RAB1B Ras-related protein Rab-1B in Sus scrofa

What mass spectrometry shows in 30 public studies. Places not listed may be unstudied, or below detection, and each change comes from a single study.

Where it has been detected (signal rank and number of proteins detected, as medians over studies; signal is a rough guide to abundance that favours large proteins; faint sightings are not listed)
- pancreatic ductal organoids — rank 86 of 8300 (1 study)
- duodenum — rank 88 of 3500 (1 study)
- distal colon — rank 90 of 3200 (1 study)
- stomach fundus — rank 90 of 2400 (1 study)
- jejunum — rank 120 of 3500 (1 study)
- stomach pylorus — rank 110 of 3000 (1 study)
- cecum — rank 120 of 3500 (1 study)
- ileum — rank 140 of 3300 (1 study)
- muscle satellite cells — rank 210 of 2700 (1 study)
- endometrium — rank 320 of 5100 (1 study)
- bladder urothelium — rank 100 of 490 (1 study)
- anterior pituitary cells — rank 430 of 6400 (1 study)
- lung — rank 360 of 4200 (2 studies, 120 to 610)
- artery — rank 260 of 2100 (1 study)
- proximal colon — rank 350 of 3500 (1 study)
- pancreas — rank 520 of 6500 (2 studies, 170 to 880)
- lung upper lobe — rank 380 of 2900 (1 study)
- lung lower lobe — rank 420 of 3200 (1 study)
- adenohypophysis — rank 390 of 2600 (1 study)
- airway leukocytes — rank 430 of 2400 (1 study)
- heart — rank 520 of 2000 (2 studies, 510 to 530)
- lung — rank 360 of 920 (1 study)
- heart left ventricle — rank 590 of 2400 (2 studies, 470 to 710)
- glomerulus — rank 450 of 1400 (1 study)
- skeletal muscle (upper arm) — rank 520 of 1600 (1 study)
- skeletal muscle (thigh) — rank 560 of 1700 (1 study)
- skeletal muscle — rank 630 of 1800 (2 studies, 500 to 760)
- jejunum (Sus scrofa domesticus with Porcine epidemic diarrhea virus) — rank 610 of 1300 (1 study)
- jejunum — rank 640 of 1300 (1 study)
- triceps brachii muscle — rank 540 of 950 (1 study)
- biceps femoris muscle — rank 530 of 910 (1 study)
- caudate nucleus — rank 1400 of 5100 (1 study)
- IPEC-J2 cells (Sus scrofa with Salmonella enterica) — rank 890 of 2100 (1 study)
- liver — rank 860 of 1900 (1 study)
- kidney — rank 1200 of 3300 (1 study)
- granulosa cells — rank 1300 of 3700 (2 studies, 810 to 1700)
- breast — rank 1000 of 2200 (1 study)
- IPEC-J2 cells — rank 1000 of 2000 (1 study)
- cerebral cortex — rank 1700 of 4600 (1 study)
- longissimus dorsi muscle — rank 1900 of 5100 (1 study)

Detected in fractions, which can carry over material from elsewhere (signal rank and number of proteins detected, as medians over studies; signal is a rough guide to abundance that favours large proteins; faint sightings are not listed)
- artery, decellularized extracellular matrix — rank 240 of 2400 (1 study)
- liver, cytosol — rank 180 of 1300 (1 study)
- liver, microsomes — rank 350 of 1600 (1 study)